Homo sapiens cDNA, FLJ94852, highly similar to Homo sapiens eukaryotic translation initiation factor 2C, 1 (EIF2C1), mRNA (B2RAD8)

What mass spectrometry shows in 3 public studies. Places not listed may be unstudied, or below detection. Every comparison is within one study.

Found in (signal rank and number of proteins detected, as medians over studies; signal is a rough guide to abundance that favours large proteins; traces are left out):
- blood platelets  no. 1600 of 4100 (1 study)
- craniopharyngioma  no. 2100 of 5300 (1 study)
- AML cells  no. 3300 of 5700 (1 study)